# Plasma proteome of human adults under 50 with and without COVID-19

Blood plasma was collected from adults younger than 50 with few comorbidities: healthy controls, COVID-19 patients on supplemental oxygen in a general ward, and critically ill COVID-19 patients in intensive care with acute respiratory distress syndrome. Proteins were measured by label-free shotgun proteomics, and all groups are combined here to give an overall picture of which proteins are most abundant in plasma.

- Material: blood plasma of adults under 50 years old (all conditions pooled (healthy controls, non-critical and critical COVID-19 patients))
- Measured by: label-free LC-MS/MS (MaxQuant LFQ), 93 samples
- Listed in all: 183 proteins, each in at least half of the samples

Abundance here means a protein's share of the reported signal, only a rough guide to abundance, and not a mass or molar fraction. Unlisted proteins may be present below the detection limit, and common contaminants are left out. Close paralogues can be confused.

ALB: 30%; SERPINA1: 7%; HP: 6.5%; IGHG1: 4.3%; C3: 4%; FGG: 3.8%; APOA1: 3.7%; FGA: 3.3%; A2M: 3.2%; TF: 2.4%; FGB: 2.3%; APOB: 1.7%; IGHA1: 1.4%; ORM1: 1.4%.
C4B: 1.3%; SERPINA3: 1.3%; P0DOX7 (Immunoglobulin kappa light chain): 1.2%; IGHG2: 0.9%; CP: 0.88%; APOA2: 0.85%; ORM2: 0.72%; HPX: 0.66%; IGLL5/IGLC1: 0.6%; ITIH4: 0.55%; GC: 0.53%; SAA1: 0.53%, detected in 84 of 93; IGHM: 0.5%; CFB: 0.44%.
FN1: 0.43%; TTR: 0.43%; HBB: 0.41%; IGKC: 0.36%; ITIH2: 0.29%; SERPING1: 0.28%; A1BG: 0.27%; SERPINC1: 0.27%; AHSG: 0.25%; KNG1: 0.25%; APOA4: 0.22%; CFH: 0.21%; C5: 0.21%; HBA1: 0.21%.
ITIH1: 0.2%; IGKV3-20: 0.19%; CLU: 0.19%; APOE: 0.18%; LRG1: 0.18%; PLG: 0.16%; APCS: 0.15%; APOC3: 0.15%; IGHG3: 0.15%; C9: 0.14%; VTN: 0.14%; IGKV2-28/IGKV2D-28: 0.13%; CRP: 0.12%, detected in 71 of 93; AGT: 0.11%.
SERPINF2: 0.11%; IGLC2/IGLC3/IGLC6: 0.11%; SERPIND1: 0.11%; AZGP1: 0.11%; GSN: 0.098%; F2: 0.095%; PON1: 0.092%; APOD: 0.09%; C4BPA: 0.088%; IGHG4: 0.081%, detected in 91 of 93; C6: 0.077%; HRG: 0.077%; APOH: 0.074%, detected in 92 of 93; APOC2: 0.068%, detected in 87 of 93.
C1S: 0.067%; ITIH3: 0.062%; SERPINA6: 0.06%; C4A: 0.06%; C1R: 0.059%; IGLV3-21: 0.056%, detected in 92 of 93; JCHAIN: 0.055%; AFM: 0.054%; LGALS3BP: 0.047%; C2: 0.045%; CFI: 0.045%; APOC1: 0.045%, detected in 89 of 93; IGKV3-11/IGKV3D-11: 0.045%, detected in 91 of 93; SERPINF1: 0.045%.
IGKV3-15/IGKV3D-7: 0.045%, detected in 77 of 93; HPR: 0.043%; PROS1: 0.04%; IGHV6-1: 0.038%; P0DOX2 (Immunoglobulin alpha-2 heavy chain): 0.038%; IGHV3-7: 0.038%, detected in 82 of 93; IGKV4-1: 0.036%; APOL1: 0.034%; CPN2: 0.03%; C7: 0.029%; ACTG1/ACTB: 0.029%; KLKB1: 0.029%; C1QC: 0.028%; C8B: 0.027%.
AMBP: 0.027%; IGHV3-72: 0.025%, detected in 89 of 93; IGLV3-25: 0.024%, detected in 87 of 93; VWF: 0.021%, detected in 92 of 93; APOM: 0.021%, detected in 92 of 93; CPN1: 0.02%; HABP2: 0.02%; SERPINA7: 0.019%; IGFALS: 0.018%, detected in 92 of 93; F12: 0.018%; LBP: 0.017%, detected in 92 of 93; SERPINA4: 0.016%; C8A: 0.016%; LUM: 0.016%.
C1QB: 0.015%; FCN3: 0.015%; CFHR1/CFHR2: 0.014%, detected in 86 of 93; CD5L: 0.014%, detected in 85 of 93; C1QA: 0.013%; IGHV3-74: 0.012%, detected in 80 of 93; PGLYRP2: 0.011%; C8G: 0.011%; S100A9: 0.0095%, detected in 81 of 93; PRG4: 0.0095%; CPB2: 0.0091%; F5: 0.009%; SERPINA10: 0.0087%; IGHV5-51: 0.0086%, detected in 89 of 93.
F9: 0.0086%; RBP4: 0.0082%, detected in 86 of 93; C4BPB: 0.0075%; IGLV7-43: 0.0074%, detected in 57 of 93; P0DOX3 (Immunoglobulin delta heavy chain): 0.0073%, detected in 78 of 93; FBLN1: 0.0066%; CNDP1: 0.0064%, detected in 92 of 93; IGLV3-19: 0.0064%; IGHV3-15: 0.0064%, detected in 81 of 93; ATRN: 0.0062%; B2M: 0.0062%, detected in 86 of 93; IGLV3-9: 0.0059%, detected in 89 of 93; F13A1: 0.0058%; THBS1: 0.0057%, detected in 91 of 93.
IGLV8-61: 0.0057%, detected in 65 of 93; S100A8: 0.0052%, detected in 79 of 93; IGHV3-49: 0.0052%, detected in 51 of 93; BTD: 0.0052%, detected in 92 of 93; ECM1: 0.0048%, detected in 87 of 93; F13B: 0.0046%, detected in 90 of 93; TGFBI: 0.0042%; SELENOP: 0.0041%, detected in 88 of 93; IGKV2-29: 0.0041%, detected in 47 of 93; CD14: 0.0038%, detected in 82 of 93; MBL2: 0.0038%, detected in 77 of 93; PIGR: 0.0036%, detected in 82 of 93; IGKV1-17: 0.0034%, detected in 52 of 93; C1RL: 0.0034%, detected in 90 of 93.
FETUB: 0.0034%, detected in 88 of 93; BCHE: 0.0034%, detected in 74 of 93; IGHV2-5: 0.0033%, detected in 67 of 93; GPLD1: 0.0032%, detected in 86 of 93; FGL1: 0.0032%, detected in 54 of 93; PZP: 0.0031%, detected in 51 of 93; F10: 0.003%, detected in 91 of 93; LCAT: 0.0028%, detected in 76 of 93; CLEC3B: 0.0027%, detected in 89 of 93; F11: 0.0026%, detected in 91 of 93; IGKV1D-39/IGKV1-39: 0.0022%, detected in 52 of 93; SHBG: 0.0021%, detected in 87 of 93; MST1/MST1L: 0.002%, detected in 82 of 93; HGFAC: 0.0019%, detected in 69 of 93.
SERPINA5: 0.0018%, detected in 64 of 93; LCP1: 0.0018%, detected in 72 of 93; APOC4: 0.0018%, detected in 56 of 93; IGKV1-8/IGKV1-9: 0.0016%, detected in 65 of 93; PLTP: 0.0014%, detected in 70 of 93; QSOX1: 0.0011%, detected in 90 of 93; SELL: 0.001%, detected in 55 of 93; FCGR3A: 0.001%, detected in 47 of 93; GGH: 0.00096%, detected in 59 of 93; PROC: 0.0008%, detected in 56 of 93; PRDX2: 0.00062%, detected in 54 of 93; CETP: 0.00056%, detected in 55 of 93; ICAM2: 0.00033%, detected in 85 of 93; VCAM1: 0.00029%, detected in 47 of 93.
TLN1: 0.00028%, detected in 55 of 93.

Albumin, immunoglobulins, complement components, apolipoproteins and the three fibrinogen chains lead the list, as expected for plasma. Acute-phase proteins such as alpha-1-antitrypsin, haptoglobin, alpha-1-acid glycoproteins and serum amyloid A-1 rank high, which fits the inflammation in many of the patients. Haemoglobin chains may point to some red-cell lysis during sampling. Values are each protein's share of the total measured signal in the pooled samples, not absolute concentrations.